== RIOK2 (Serine/threonine-protein kinase RIO2), Homo sapiens (entries 1 to 219 of 438) ==

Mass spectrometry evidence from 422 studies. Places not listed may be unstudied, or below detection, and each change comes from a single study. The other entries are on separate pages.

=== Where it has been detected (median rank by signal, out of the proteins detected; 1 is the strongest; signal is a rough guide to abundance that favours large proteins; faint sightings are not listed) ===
• RCC4 cells — no. 600 of 6300 (1 study)
• UM-UC-3 cells — no. 1100 of 4100 (2 studies, 240 to 1900)
• LM2 cells — no. 1400 of 7400 (1 study)
• cultured breast cell line — no. 1700 of 6900 (1 study)
• H1299 cells — no. 1800 of 7500 (2 studies, 430 to 3200)
• GSC456 glioblastoma stem cells — no. 1800 of 7000 (1 study)
• MD55A3 cells — no. 1900 of 7700 (1 study)
• NCI-H929 cells — no. 2100 of 8500 (1 study)
• bone marrow mesenchymal stem cells — no. 1900 of 7100 (1 study)
• HMy2.C1R cells — no. 2000 of 7700 (1 study)
• KBM-7 cells — no. 2000 of 7500 (1 study)
• JJN-3 cells — no. 2200 of 8400 (1 study)
• embryoid bodies — no. 2400 of 9500 (1 study)
• A549 cells (Homo sapiens with Simian adenovirus Y25 with Severe acute respiratory syndrome coronavirus 2) — no. 2000 of 6400 (1 study)
• Flp-In 293 cells — no. 2200 of 7700 (1 study)
• THP-1 macrophages (Homo sapiens with Vaccinia virus) — no. 2300 of 7200 (1 study)
• patient-derived tumoroids — no. 2300 of 6600 (1 study)
• OV81.2 cells — no. 2400 of 7200 (1 study)
• SCC13 cells — no. 1900 of 4400 (1 study)
• T-REx-293 cells — no. 2500 of 7100 (2 studies, 2400 to 2500)
• renal proximal tubular epithelial cells (Homo sapiens with BK polyomavirus) — no. 2600 of 7500 (1 study)
• renal proximal tubular epithelial cells — no. 2700 of 7500 (1 study)
• HFFF2 cells — no. 2600 of 6700 (1 study)
• OCI-Ly1 cells — no. 2800 of 7900 (1 study)
• cancer-associated fibroblasts — no. 2600 of 6400 (1 study)
• K562 cells — no. 2600 of 6200 (20 studies, middle half 1700 to 2900)
• THP-1 cells — no. 2600 of 6100 (5 studies, 2000 to 4800)
• NALM-6 cells — no. 3000 of 8100 (1 study)
• HFFF2 cells (Homo sapiens with Human betaherpesvirus 5) — no. 2700 of 6800 (1 study)
• iPSC-derived neurons — no. 2700 of 6300 (2 studies, 2500 to 2800)
• K029A cells — no. 2700 of 6600 (1 study)
• Ramos cells — no. 2300 of 4500 (3 studies, 2200 to 2500)
• foreskin fibroblasts — no. 2300 of 4800 (1 study)
• NCI-H292 cells — no. 2600 of 6000 (1 study)
• HUVEC-CS cells — no. 2600 of 5900 (1 study)
• HEK293 Flp-In cells — no. 3100 of 8400 (1 study)
• 1321N1 cells — no. 3500 of 11000 (1 study)
• lung microvascular endothelial cells — no. 2300 of 4600 (1 study)
• Ewing sarcoma xenograft tumors (Homo sapiens with Mus musculus) — no. 2600 of 5600 (1 study)
• SK-MEL-28 cells — no. 3700 of 11000 (1 study)
• MDA-MB-468 cells — no. 3200 of 8200 (2 studies, 2700 to 3700)
• SUM159PT cells — no. 2700 of 6000 (4 studies, 2300 to 3500)
• HL-60 cells — no. 2700 of 5600 (2 studies, 2600 to 2700)
• QBI-293 cells — no. 3000 of 7000 (1 study)
• HBEC3-KT cells — no. 2500 of 4600 (1 study)
• GP2d cells — no. 2900 of 6200 (1 study)
• stem cell-derived cerebral organoids — no. 2700 of 5600 (1 study)
• AML cells — no. 2900 of 6200 (2 studies, 2700 to 3100)
• EOL-1 cells — no. 2800 of 5900 (1 study)
• lymphoma cell lines — no. 3500 of 9100 (1 study)
• Ewing sarcoma cells — no. 3200 of 7300 (1 study)
• HCT116 cells — no. 3000 of 6700 (19 studies, middle half 2400 to 3700)
• MelJuSo cells — no. 3000 of 6700 (1 study)
• MUTZ-3 cells — no. 2400 of 4200 (1 study)
• A375R cells — no. 2800 of 5600 (1 study)
• THP-1 macrophages — no. 3000 of 6300 (2 studies, 2500 to 3500)
• T cells — no. 2500 of 4200 (2 studies, 2300 to 2600)
• giant cell tumor of bone cells — no. 3200 of 7000 (1 study)
• A375 cells — no. 3000 of 6100 (11 studies, middle half 2600 to 3500)
• SaOS-2 cells — no. 3200 of 7000 (1 study)
• HEK293 cells — no. 3200 of 6600 (27 studies, middle half 2500 to 3900)
• A549 cells (Homo sapiens with Influenza A virus) — no. 3600 of 8800 (2 studies, 2900 to 4400)
• BLM cells — no. 3400 of 7700 (1 study)
• hematopoietic stem cells — no. 2300 of 3500 (1 study)
• osteoblasts — no. 3300 of 7100 (1 study)
• HCT-15 cells — no. 2900 of 5400 (1 study)
• Flp-In T-REx 293 cells — no. 3600 of 8300 (1 study)
• MOLT-4 cells — no. 2900 of 5600 (2 studies, 2900 to 3000)
• HEK293T cells — no. 3300 of 7000 (23 studies, middle half 2500 to 3900)
• H9 embryonic stem cells — no. 2600 of 4600 (1 study)
• LM3 cells — no. 2900 of 5300 (1 study)
• SW480 cells — no. 3600 of 8200 (4 studies, 2600 to 3900)
• HAP1 cells — no. 3400 of 7200 (8 studies, middle half 2800 to 3800)
• Mast97 cells — no. 3700 of 8700 (1 study)
• Caco-2 cells — no. 3000 of 5500 (2 studies, 2700 to 3200)
• induced pluripotent stem cells — no. 3500 of 7800 (13 studies, middle half 2800 to 3700)
• GAMG cells — no. 3400 of 7000 (2 studies, 3100 to 3600)
• BT40 cells — no. 2800 of 4600 (1 study)
• neural progenitor cells — no. 3500 of 7500 (2 studies, 2700 to 4300)
• RKO cells — no. 3300 of 6500 (6 studies, 2400 to 4000)
• U2OS cells — no. 3500 of 7400 (9 studies, middle half 3000 to 4900)
• fibroblasts — no. 3500 of 7300 (3 studies, 3300 to 4600)
• TIG-3 cells — no. 3400 of 6700 (1 study)
• kidney tubular epithelial cells — no. 4000 of 9200 (1 study)
• 143B cells — no. 2800 of 4500 (1 study)
• MIA PaCa-2 cells — no. 3400 of 6800 (5 studies, 2200 to 4100)
• osteosarcoma cells — no. 3500 of 7100 (1 study)
• BJ-5ta cells — no. 3300 of 6400 (1 study)
• cancer cell lines — no. 3500 of 6900 (2 studies, 2700 to 4300)
• HFFF-TERT fibroblasts (Homo sapiens with Human betaherpesvirus 5) — no. 3500 of 7000 (2 studies, 3100 to 3900)
• KCNR cells — no. 3900 of 8700 (1 study)
• fibroblasts (Homo sapiens with Murine respirovirus) — no. 3600 of 7300 (1 study)
• ovarian clear cell carcinoma cells — no. 3300 of 6100 (1 study)
• 22Rv1 cells — no. 3600 of 7300 (1 study)
• THP-1 cells (Homo sapiens with Semliki Forest virus) — no. 3000 of 4900 (1 study)
• Jurkat cells — no. 3500 of 6800 (11 studies, middle half 2500 to 3900)
• RPMI-8226 cells — no. 3300 of 6200 (2 studies, 1700 to 4900)
• tumor pericytes — no. 3200 of 5600 (1 study)
• AC16 cells — no. 3400 of 6500 (2 studies, 3300 to 3500)
• MDA-MB-231-LM2 cells — no. 3200 of 5600 (1 study)
• ChiPS4 cells — no. 2600 of 3900 (1 study)
• 1BR3-hTERT cells — no. 3700 of 7400 (1 study)
• MM.1S cells — no. 3300 of 6100 (6 studies, 2700 to 4300)
• hTERT RPE-1 cells — no. 3800 of 7800 (2 studies, 3400 to 4200)
• SK-BR-3 cells — no. 3200 of 5700 (2 studies, 2800 to 3600)
• NT2-D1 cells — no. 3000 of 4800 (1 study)
• MEL202 R625G-DEG cells — no. 3800 of 7900 (1 study)
• U937 cells — no. 3400 of 6100 (4 studies, 2900 to 3800)
• BT-549 cells — no. 3700 of 7200 (2 studies, 3000 to 4300)
• A549-ACE2 cells — no. 3400 of 6000 (2 studies, 2800 to 3900)
• naive pluripotent stem cells — no. 2800 of 4300 (1 study)
• HFFF-TERT fibroblasts (Homo sapiens with Vaccinia virus) — no. 3600 of 6900 (2 studies, 3300 to 4000)
• dermal microvascular endothelial cells — no. 3600 of 6700 (2 studies, 2500 to 4600)
• mesenchymal stem cells — no. 3600 of 6900 (2 studies, 2700 to 4600)
• HFFF-TERT fibroblasts — no. 3700 of 6900 (2 studies, 3300 to 4000)
• A549-ACE2 cells (Homo sapiens with Severe acute respiratory syndrome coronavirus 2) — no. 3400 of 6000 (2 studies, 3100 to 3800)
• HT-1080 cells — no. 4000 of 8200 (3 studies, 3300 to 5300)
• lentoid bodies — no. 4200 of 8700 (1 study)
• pluripotent stem cells — no. 3400 of 5600 (1 study)
• U1 cells (Homo sapiens with Human immunodeficiency virus 1) — no. 3600 of 6400 (1 study)
• soleus muscle — no. 3400 of 5800 (1 study)
• embryonic stem cells — no. 4000 of 8100 (4 studies, 2400 to 4600)
• SK-MEL-2 cells — no. 4000 of 8000 (1 study)
• urothelial cells (Homo sapiens with BK polyomavirus) — no. 3900 of 7500 (1 study)
• A673 cells — no. 3500 of 5900 (2 studies, 3200 to 3700)
• LP-1 cells — no. 4100 of 8100 (1 study)
• dental pulp stem cells — no. 3000 of 4400 (1 study)
• HFFF-TERT fibroblasts (Homo sapiens with human cytomegalovirus) — no. 3400 of 5800 (1 study)
• HMC3 cells — no. 4100 of 8200 (1 study)
• RC-K8 cells — no. 4000 of 7800 (1 study)
• HEK293A cells — no. 3000 of 4400 (1 study)
• KMS-34 cells — no. 3100 of 4700 (1 study)
• SD-1 cells — no. 3500 of 5700 (1 study)
• urothelial cells — no. 4000 of 7500 (1 study)
• MAST109 cells — no. 4300 of 8700 (1 study)
• OCI-AML3 cells — no. 3300 of 5100 (2 studies, 2600 to 3900)
• A-498 cells — no. 4000 of 7400 (1 study)
• hESC-derived organoids — no. 3900 of 7200 (1 study)
• LS180 cells — no. 4900 of 11000 (1 study)
• trophectoderm-like cells — no. 4300 of 8600 (1 study)
• DLD-1 cells — no. 4100 of 7800 (4 studies, 2700 to 5500)
• cardiac organoids — no. 3800 of 6600 (1 study)
• OV231 cells — no. 4000 of 7200 (1 study)
• iPSC-derived midbrain progenitor cells — no. 3800 of 6700 (1 study)
• iPSC-derived cardiomyocytes — no. 4400 of 8600 (2 studies, 2900 to 5900)
• colon cancer cells — no. 3700 of 6100 (1 study)
• SW620 cells — no. 4200 of 7900 (1 study)
• LPS141 cells — no. 4300 of 8200 (1 study)
• HCCLM3 cells — no. 3700 of 5800 (1 study)
• LS1034 cells — no. 4200 of 7900 (1 study)
• MV4-11 cells — no. 4100 of 7400 (3 studies, 3600 to 4300)
• DKFZ-BT40 cells — no. 3600 of 5600 (1 study)
• HaCaT cells — no. 4400 of 8400 (3 studies, 3900 to 5800)
• LNCaP AI cells — no. 4000 of 6700 (1 study)
• H4 cells — no. 3500 of 5100 (1 study)
• HepG2 cells — no. 4300 of 7800 (11 studies, middle half 3600 to 4800)
• A549 cells — no. 4200 of 7500 (14 studies, middle half 3200 to 4400)
• T47D cells — no. 3600 of 5600 (1 study)
• H460 cells — no. 4000 of 6500 (1 study)
• blastocyst — no. 3700 of 5800 (1 study)
• NCI-H2030 cells — no. 3900 of 6200 (1 study)
• OCI-AML5 cells — no. 3800 of 5900 (1 study)
• HEL cells — no. 3600 of 5500 (1 study)
• PC-3 cells — no. 4100 of 6900 (5 studies, 3000 to 4800)
• SH-SY5Y cells — no. 4500 of 8400 (9 studies, middle half 3700 to 4800)
• MDA-MB-231 cells — no. 4000 of 6600 (11 studies, middle half 3800 to 4600)
• differentiated neural progenitor cells — no. 3800 of 5900 (1 study)
• mesangial cells — no. 4100 of 6800 (1 study)
• MRC-5 cells (Homo sapiens with Simian adenovirus Y25 with Severe acute respiratory syndrome coronavirus 2) — no. 3800 of 5900 (1 study)
• 293T cells — no. 4400 of 7600 (1 study)
• leukemic stem/progenitor cells — no. 4400 of 7800 (1 study)
• PANC-1 cells — no. 4600 of 8500 (2 studies, 3900 to 5300)
• HT-29 cells — no. 4800 of 9100 (3 studies, 4000 to 4900)
• dermal fibroblasts — no. 4000 of 6400 (3 studies, 3600 to 4900)
• SK-MEL-147 cells — no. 4500 of 8000 (1 study)
• 293T cells (Homo sapiens with Severe acute respiratory syndrome coronavirus 2) — no. 4400 of 7600 (1 study)
• PEO1 cells — no. 4000 of 6300 (1 study)
• cultured cancer cells — no. 4700 of 8300 (1 study)
• prostate cancer cells — no. 5000 of 9600 (1 study)
• LNCaP cells — no. 4200 of 6700 (3 studies, 3900 to 4500)
• cultured adipocytes — no. 4000 of 6000 (1 study)
• OCI-AML2 cells — no. 4000 of 6100 (1 study)
• fibroblasts (Homo sapiens with human cytomegalovirus) — no. 4200 of 6600 (1 study)
• KM12 cells — no. 4200 of 6700 (1 study)
• HaCaT cells (Homo sapiens with Human alphaherpesvirus 1) — no. 3900 of 5800 (1 study)
• MRC-5 cells — no. 4000 of 5900 (1 study)
• OPM-2 cells — no. 4700 of 8100 (1 study)
• iPSC-derived endothelial cells — no. 4300 of 6700 (1 study)
• luminal progenitor cells — no. 4000 of 5800 (1 study)
• SKM-1 cells — no. 4100 of 6000 (1 study)
• MCF-7 cells — no. 4700 of 8000 (7 studies, 2600 to 5800)
• UT-7 cells — no. 4100 of 5900 (1 study)
• fibroblasts (Homo sapiens with Human betaherpesvirus 5) — no. 4400 of 6900 (1 study)
• NCI-H1975 cells — no. 4700 of 7900 (1 study)
• COR-L24 cells — no. 4900 of 8500 (1 study)
• cholangiocytes — no. 4600 of 7500 (1 study)
• A431 cells — no. 4800 of 7900 (1 study)
• PLB-985 cells — no. 4100 of 5900 (1 study)
• Huh7 cells (Homo sapiens with Severe acute respiratory syndrome coronavirus 2) — no. 4700 of 7600 (1 study)
• glioma stem cells — no. 4500 of 7000 (3 studies, 1200 to 5100)
• Huh7 cells — no. 4700 of 7600 (7 studies, 4100 to 6200)
• umbilical vein endothelial cells — no. 4400 of 6700 (1 study)
• A549-hACE2 cells (Homo sapiens with Severe acute respiratory syndrome coronavirus 2) — no. 4400 of 6700 (1 study)
• colorectal cancer organoids — no. 4300 of 6200 (1 study)
• T24 cells — no. 4800 of 7700 (2 studies, 3700 to 5900)
• Huh7 cells (Homo sapiens with MERS coronavirus) — no. 4500 of 6900 (1 study)
• placenta barrier model — no. 4600 of 7000 (1 study)
• aortic endothelial cells — no. 5100 of 8600 (1 study)
• A549-hACE2 cells — no. 4500 of 6700 (1 study)
• skin organoid epidermis — no. 4600 of 7100 (1 study)
• brain endothelial cells — no. 5100 of 8500 (1 study)
• Ishikawa cells — no. 4600 of 6800 (1 study)
• Calu-3 cells (Homo sapiens with Severe acute respiratory syndrome coronavirus 2) — no. 4800 of 7500 (2 studies, 4500 to 5200)
• Huh7 cells (Homo sapiens with SARS coronavirus) — no. 4500 of 6500 (1 study)
• endothelial colony forming cells — no. 5100 of 8300 (1 study)
• MCF10A cells — no. 4800 of 7400 (3 studies, 3300 to 5500)
• MFM223 and MDA-MB-231 cells — no. 4700 of 6900 (1 study)
• NCI-H1568 cells — no. 4800 of 7200 (1 study)
• BE(2)-C cells — no. 4900 of 7400 (1 study)